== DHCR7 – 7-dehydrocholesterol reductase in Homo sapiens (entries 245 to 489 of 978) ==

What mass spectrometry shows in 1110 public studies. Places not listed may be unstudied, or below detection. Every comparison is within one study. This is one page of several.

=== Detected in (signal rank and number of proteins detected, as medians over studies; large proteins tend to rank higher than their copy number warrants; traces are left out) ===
• A549 cells — rank 1700 of 6300 (24 studies, middle half 1300 to 2200)
• pancreatic duct-like organoids — rank 1500 of 5200 (2 studies, 680 to 2300)
• endothelial colony forming cells — rank 1900 of 8300 (1 study)
• 22Rv1 cells — rank 1500 of 5200 (7 studies, 710 to 2400)
• BE(2)-C cells — rank 1500 of 5400 (2 studies, 1300 to 1800)
• RPMI-8226 cells — rank 1600 of 6200 (2 studies, 1100 to 2200)
• 451Lu cells — rank 1300 of 4000 (1 study)
• dermal microvascular endothelial cells — rank 1700 of 6700 (2 studies, 450 to 3000)
• RMG-1 cells — rank 1100 of 2500 (1 study)
• HBLAK cells — rank 1000 of 2400 (1 study)
• N/TERT keratinocytes — rank 1500 of 4700 (1 study)
• patient-derived tumoroids — rank 1700 of 6600 (1 study)
• mammary xenograft tumor (Homo sapiens with Mus musculus) — rank 1900 of 8300 (1 study)
• double-positive cells — rank 1600 of 5800 (1 study)
• testis — rank 1300 of 3900 (2 studies, 670 to 2000)
• HAP1 cells — rank 1800 of 7100 (10 studies, middle half 1100 to 2000)
• pancreatic ductal adenocarcinoma cells — rank 810 of 1400 (1 study)
• urothelial cells — rank 1900 of 7500 (1 study)
• Hs 578T cells — rank 1600 of 5800 (1 study)
• low-density neutrophils — rank 1200 of 3200 (1 study)
• pancreatic islets — rank 1600 of 5800 (2 studies, 1600 to 1700)
• HPAC cells — rank 1400 of 4300 (2 studies, 1200 to 1600)
• astrocytes — rank 1400 of 4000 (3 studies, 760 to 1400)
• HaCaT cells — rank 1600 of 5800 (5 studies, 720 to 3100)
• blood outgrowth endothelial cells — rank 2000 of 8300 (1 study)
• KG-1 cells — rank 1700 of 6000 (1 study)
• H226 cells — rank 1200 of 3100 (1 study)
• monocyte-derived macrophages — rank 1700 of 5700 (7 studies, 840 to 3200)
• articular chondrocytes — rank 1900 of 7200 (1 study)
• iPSC-derived retinal pigment epithelium — rank 1900 of 7600 (1 study)
• urothelial cells (Homo sapiens with BK polyomavirus) — rank 1900 of 7500 (1 study)
• CHLA-266 cells — rank 1200 of 2700 (1 study)
• liver endothelial cells — rank 2000 of 8400 (1 study)
• stem cell-derived cerebral organoids — rank 1700 of 5600 (1 study)
• dermal fibroblasts — rank 1700 of 5800 (7 studies, 810 to 3000)
• ventricular zone — rank 1100 of 2600 (1 study)
• 293T cells — rank 1700 of 5400 (2 studies, 1400 to 1900)
• DAOY cells — rank 1700 of 5900 (2 studies, 1600 to 1900)
• A549 cells (Homo sapiens with Influenza A virus) — rank 2100 of 8600 (3 studies, 1400 to 2500)
• U2OS cells — rank 1700 of 5400 (17 studies, middle half 1300 to 2100)
• HFF-1 cells — rank 1700 of 5400 (3 studies, 1300 to 1700)
• U-87 MG cells — rank 1600 of 5200 (4 studies, 300 to 1800)
• Huh1 cells — rank 1800 of 5900 (2 studies, 960 to 2500)
• UM-UC-3 cells — rank 1500 of 4100 (2 studies, 930 to 2000)
• kidney endothelial cells — rank 2100 of 8500 (1 study)
• HMC3 cells — rank 2100 of 8100 (2 studies, 2000 to 2200)
• A549 cells (Homo sapiens with Severe acute respiratory syndrome coronavirus 2) — rank 1600 of 4500 (3 studies, 1200 to 2600)
• pericytes (Homo sapiens with Human immunodeficiency virus 1 with Severe acute respiratory syndrome coronavirus 2) — rank 1900 of 6500 (1 study)
• neurons — rank 1700 of 5800 (1 study)
• SK-MEL-28 cells — rank 1900 of 7000 (2 studies, 1400 to 2400)
• HPNE cells — rank 1600 of 4900 (1 study)
• coronary artery endothelial cells — rank 1600 of 4800 (1 study)
• MV4-11 cells — rank 1900 of 6700 (5 studies, 1100 to 2200)
• SCC-25 cells — rank 1300 of 3300 (1 study)
• SNU-387 cells — rank 1900 of 6300 (2 studies, 800 to 2900)
• AML cells — rank 1800 of 6000 (3 studies, 1600 to 2400)
• pericytes (Homo sapiens with Severe acute respiratory syndrome coronavirus 2) — rank 1900 of 6500 (1 study)
• SET-2 cells — rank 1800 of 5900 (1 study)
• Mono-Mac-6 cells — rank 1800 of 6000 (1 study)
• kidney tubular epithelial cells — rank 2300 of 9200 (1 study)
• UMRC-2 cells — rank 1200 of 2400 (1 study)
• brainstem — rank 1500 of 4000 (1 study)
• HFE145 cells — rank 1200 of 2400 (1 study)
• neural stem cell spheroids — rank 1200 of 2600 (1 study)
• HFF-1 cells (Homo sapiens with Human betaherpesvirus 5) — rank 1700 of 5100 (1 study)
• skeletal muscle myotubes — rank 1400 of 3400 (2 studies, 880 to 1900)
• medulloblastoma tumor — rank 2200 of 8300 (1 study)
• C3A cells — rank 1400 of 3400 (1 study)
• MFM223 and MDA-MB-231 cells — rank 2000 of 6900 (1 study)
• MDA-MB-231 cells — rank 1600 of 4700 (30 studies, middle half 1200 to 2000)
• brown adipocytes — rank 1300 of 3100 (1 study)
• maternal-fetal contact region — rank 840 of 1200 (1 study)
• CFPAC-1 cells — rank 1100 of 2100 (1 study)
• fibroblasts — rank 2000 of 6800 (5 studies, 880 to 4300)
• A549-ACE2 cells — rank 1800 of 5700 (3 studies, 1800 to 2000)
• cardiac endothelial cells — rank 2200 of 8400 (1 study)
• adrenal medulla — rank 1200 of 2400 (1 study)
• HBEC3-KT cells — rank 1700 of 4600 (1 study)
• endothelial cells — rank 1300 of 2700 (2 studies, 290 to 2200)
• A549-hACE2 cells — rank 2000 of 6700 (1 study)
• T-REx-293 cells — rank 2000 of 7100 (2 studies, 1200 to 2900)
• Huh7 xenograft tumor (Homo sapiens with Mus musculus) — rank 1600 of 4400 (1 study)
• right atrial appendage — rank 1500 of 3900 (1 study)
• lentoid bodies — rank 2300 of 8700 (1 study)
• breast tumor — rank 1700 of 4700 (4 studies, 980 to 3200)
• iPSC-derived macrophages — rank 1700 of 4500 (4 studies, 1000 to 2500)
• iPSC-derived microglia — rank 2000 of 6500 (3 studies, 1000 to 3900)
• 2-cell embryo — rank 1900 of 6100 (1 study)
• NCI-H292 cells — rank 1100 of 2000 (1 study)
• hepatocyte-like cells — rank 1400 of 3300 (1 study)
• MOLT-4 cells — rank 1900 of 5600 (2 studies, 1700 to 2000)
• HUVEC — rank 2000 of 6300 (6 studies, 760 to 2700)
• LP-1 cells — rank 2300 of 8100 (1 study)
• NCI-H838 cells — rank 1400 of 3100 (1 study)
• A549-hACE2 cells (Homo sapiens with Severe acute respiratory syndrome coronavirus 2) — rank 2100 of 6700 (1 study)
• MO3.13 cells — rank 1200 of 2400 (2 studies, 770 to 1700)
• lung — rank 2200 of 7300 (4 studies, 1500 to 3000)
• Tig120 fibroblasts — rank 1500 of 3500 (1 study)
• SH-SY5Y cells — rank 2200 of 7500 (12 studies, middle half 1400 to 3000)
• brain endothelial cells — rank 2300 of 8500 (1 study)
• WaGa cells (Homo sapiens with Merkel cell polyomavirus) — rank 1600 of 4200 (1 study)
• lung endothelial cells — rank 2300 of 8500 (1 study)
• epithelium overlying fibroblastic foci — rank 1300 of 2500 (1 study)
• cortical organoids — rank 1800 of 4900 (4 studies, 1300 to 2100)
• A549-ACE2 cells (Homo sapiens with Severe acute respiratory syndrome-related coronavirus) — rank 1900 of 5700 (1 study)
• monocyte-derived mature dendritic cells (Homo sapiens with Human alphaherpesvirus 2) — rank 1600 of 3900 (1 study)
• OVCAR-8 cells — rank 2000 of 6000 (3 studies, 1300 to 4100)
• kidney organoids — rank 1700 of 4200 (1 study)
• HCT116 cells — rank 1900 of 5600 (28 studies, middle half 1500 to 2500)
• jejunal enterocytes — rank 2000 of 6200 (1 study)
• aortic endothelial cells — rank 2000 of 6100 (2 studies, 1200 to 2800)
• RCC4 cells — rank 2000 of 6300 (1 study)
• A549 cells (Homo sapiens with Influenza B virus) — rank 1900 of 5300 (1 study)
• MM6 cells — rank 2000 of 5900 (1 study)
• alveolar type 2 epithelial cells — rank 1300 of 2600 (1 study)
• urothelial tumoroids — rank 1600 of 3800 (1 study)
• 143B cells — rank 1700 of 4500 (1 study)
• LNCaP-abl cells — rank 1100 of 1900 (1 study)
• U937 cells — rank 1900 of 5400 (6 studies, 110 to 2900)
• bone marrow mesenchymal stem cells — rank 1600 of 4000 (3 studies, 920 to 1900)
• urothelial tumor cells — rank 1600 of 3700 (1 study)
• olfactory mucosa — rank 1500 of 3300 (1 study)
• skin fibroblasts — rank 1700 of 4400 (5 studies, 620 to 3900)
• OE33 cells — rank 1800 of 4600 (2 studies, 1400 to 2100)
• NB4 cells — rank 1800 of 4900 (2 studies, 1600 to 2000)
• skin — rank 1700 of 4100 (6 studies, 430 to 3000)
• RT-112 cells — rank 1300 of 2600 (1 study)
• A431 cells — rank 2300 of 7900 (3 studies, 1600 to 3000)
• SF188 cells — rank 1400 of 2800 (1 study)
• ReN-derived astrocytes — rank 1300 of 2300 (1 study)
• platelets — rank 1600 of 3800 (2 studies, 1500 to 1800)
• HEL92.1.7 cells — rank 2000 of 5800 (1 study)
• A549-ACE2 cells (Homo sapiens with Severe acute respiratory syndrome coronavirus 2) — rank 2000 of 5700 (3 studies, 1900 to 2100)
• KCNR cells — rank 2500 of 8700 (1 study)
• PeTa cells — rank 1600 of 3700 (1 study)
• OCI-AML2 cells — rank 1900 of 5200 (2 studies, 1300 to 2600)
• H4 cells — rank 1900 of 5100 (1 study)
• SK-BR-3 cells — rank 1800 of 4400 (2 studies, 1500 to 2100)
• ascending colon — rank 1300 of 2300 (1 study)
• KGN cells — rank 1700 of 4100 (3 studies, 600 to 1900)
• ARPE-19 cells — rank 2200 of 6600 (2 studies, 900 to 3500)
• T2 cells — rank 1800 of 4700 (1 study)
• HK-2 cells — rank 1800 of 4600 (2 studies, 1500 to 2200)
• AGS cells — rank 2000 of 5300 (3 studies, 1400 to 2300)
• A2780 cells — rank 2300 of 7300 (3 studies, 570 to 5000)
• neutrophils — rank 1500 of 3000 (2 studies)
• JJN-3 cells — rank 2500 of 8400 (1 study)
• SK-N-BE(2)-C cells — rank 1900 of 4700 (1 study)
• astrocytes (Homo sapiens with Severe acute respiratory syndrome coronavirus 2) — rank 2000 of 5600 (1 study)
• olfactory bulb — rank 1600 of 3300 (1 study)
• H292 cells — rank 1100 of 1700 (1 study)
• VCaP cells — rank 2200 of 6300 (2 studies, 810 to 3500)
• bronchial epithelial cells — rank 1700 of 3700 (3 studies, 600 to 2100)
• THP-1 macrophages — rank 2100 of 5500 (5 studies, 1500 to 4600)
• pancreatic stellate cells — rank 1800 of 4200 (1 study)
• dermal lymphatic endothelial cells — rank 1900 of 4600 (1 study)
• colorectal adenoma — rank 2000 of 5200 (2 studies, 1400 to 2600)
• RH36 cells — rank 1800 of 4300 (1 study)
• EA.hy926 cells — rank 2500 of 7900 (2 studies, 2300 to 2700)
• anterior lens capsule — rank 2100 of 5500 (1 study)
• MM.1S cells — rank 2100 of 5400 (7 studies, 1400 to 3900)
• bile duct — rank 1900 of 4600 (1 study)
• lung microvascular endothelial cells — rank 1900 of 4600 (1 study)
• colon — rank 2100 of 5600 (2 studies, 1100 to 3200)
• bone marrow plasma cells — rank 1800 of 3900 (1 study)
• MAST109 cells — rank 2700 of 8700 (1 study)
• Kasumi-1 cells — rank 2200 of 5900 (1 study)
• pancreatic stroma — rank 2100 of 5300 (1 study)
• monocyte-derived mature dendritic cells (Homo sapiens with Human alphaherpesvirus 1) — rank 1800 of 3900 (1 study)
• SaOS-2 cells — rank 2400 of 7000 (1 study)
• lymphoblastoid cells — rank 1700 of 3600 (2 studies, 1600 to 1900)
• KMS-34 cells — rank 2000 of 4700 (1 study)
• SNU-C5 cells (Homo sapiens with Escherichia coli) — rank 2800 of 9100 (1 study)
• HPDE cells — rank 1500 of 2500 (1 study)
• astrocytes (Homo sapiens with Human immunodeficiency virus 1 with Severe acute respiratory syndrome coronavirus 2) — rank 2200 of 5600 (1 study)
• iPSC-derived myoblasts — rank 2200 of 5700 (1 study)
• TIG-3 cells — rank 2400 of 6700 (1 study)
• ovarian tumor — rank 2500 of 7300 (3 studies, 1800 to 3000)
• PL-21 cells — rank 2300 of 5700 (1 study)
• proximal tubular epithelial cells — rank 2400 of 6400 (1 study)
• blood neutrophils — rank 1900 of 4000 (6 studies, 1500 to 2600)
• bronchial epithelial cells (Homo sapiens with Severe acute respiratory syndrome-related coronavirus) — rank 2200 of 5400 (1 study)
• HFFF2 cells — rank 2500 of 6700 (1 study)
• iPS cells — rank 1700 of 3400 (5 studies, 1000 to 2100)
• H9 embryonic stem cells — rank 2000 of 4600 (1 study)
• HFFF2 cells (Homo sapiens with Human betaherpesvirus 5) — rank 2500 of 6800 (1 study)
• small airway — rank 1500 of 2600 (1 study)
• triple-negative breast cancer cells — rank 1400 of 2300 (1 study)
• tumor — rank 2400 of 6200 (1 study)
• monocyte-derived mature dendritic cells — rank 1900 of 3900 (1 study)
• bone marrow stromal stem cells — rank 1900 of 3700 (1 study)
• UPMM2 cells — rank 1700 of 3000 (1 study)
• bronchial epithelial cells (Homo sapiens with Severe acute respiratory syndrome coronavirus 2) — rank 2200 of 5400 (1 study)
• acute myeloid leukemia cells — rank 2000 of 4300 (1 study)
• H4 neuroglioma cells — rank 1800 of 3500 (1 study)
• MCF7 and T47D cells — rank 2600 of 7400 (1 study)
• LPS141 cells — rank 2500 of 6600 (1 study)
• skin tumor — rank 2500 of 6500 (1 study)
• THP-1 cells — rank 2400 of 6100 (6 studies, 1900 to 2800)
• stem cell-derived cardiomyocyte aggregates — rank 1900 of 4000 (1 study)
• brainstem organoids — rank 1700 of 3000 (1 study)
• midbrain organoids — rank 2500 of 6300 (1 study)
• H1299 cells — rank 2600 of 7300 (3 studies, 1600 to 2800)
• SK-OV-3 cells — rank 2200 of 4900 (2 studies, 1900 to 2500)
• sputum — rank 1600 of 2600 (1 study)
• SNU-C5 cells — rank 2800 of 8000 (1 study)
• CA1 region of hippocampus — rank 2300 of 5300 (1 study)
• myospheres — rank 1600 of 2500 (1 study)
• Ewing sarcoma cells — rank 2700 of 7300 (1 study)
• cardiac organoids — rank 2300 of 5200 (2 studies, 1200 to 3400)
• sperm — rank 2200 of 5000 (3 studies, 2100 to 2800)
• hippocampus — rank 2300 of 5300 (1 study)
• NCI-H2030 cells — rank 2400 of 5600 (2 studies, 1600 to 3100)
• exocrine pancreas — rank 2400 of 5800 (2 studies, 1800 to 3000)
• JeKo-1 cells — rank 2400 of 5500 (1 study)
• left ventricle — rank 2600 of 6700 (2 studies)
• lymphoma cell lines — rank 3000 of 9100 (1 study)
• mature monocyte-derived dendritic cells (Homo sapiens with human herpesvirus 2) — rank 2000 of 3800 (1 study)
• CD8+ T cells — rank 1700 of 2900 (1 study)
• pluripotent stem cell-derived neurons — rank 2000 of 4100 (1 study)
• PNT1A cells — rank 2300 of 5300 (1 study)
• pancreatic tumor epithelium — rank 1800 of 3200 (1 study)
• esophageal epithelium — rank 1600 of 2500 (1 study)
• naive pluripotent stem cells — rank 2100 of 4300 (1 study)
• CCRF-CEM cells — rank 2000 of 3600 (1 study)
• VM-Cub-1 cells — rank 1600 of 2400 (1 study)
• SiHa cells (Homo sapiens with Human papillomavirus type 16) — rank 2000 of 3900 (1 study)
• SEM cells — rank 2900 of 8100 (1 study)
• Flp-In 293 cells — rank 2800 of 7700 (1 study)
• MKN cells — rank 1500 of 2200 (1 study)
• HUVEC-CS cells — rank 2500 of 5900 (1 study)
• lung adenocarcinoma cells — rank 2800 of 7100 (2 studies, 1600 to 4000)
• NCI-H1568 cells — rank 2800 of 7200 (1 study)
• osteosarcoma cells — rank 2800 of 7100 (1 study)
• A549 cells (Homo sapiens with Human adenovirus C serotype 5) — rank 2500 of 5600 (1 study)
• iris — rank 1700 of 2800 (1 study)
• A375R cells — rank 2500 of 5600 (1 study)
• heart left ventricle — rank 2700 of 6800 (2 studies)
• OCI-AML3 cells — rank 2200 of 4300 (3 studies, 1900 to 3300)
• LOUCY cells — rank 2000 of 3600 (1 study)
• interventricular septum — rank 2500 of 5400 (1 study)
• colon mucosa — rank 2300 of 4600 (2 studies)
• peripheral blood AML blasts — rank 2500 of 5500 (1 study)
• 92-1 cells — rank 1800 of 2900 (1 study)
• HSB-2 cells — rank 2000 of 3300 (1 study)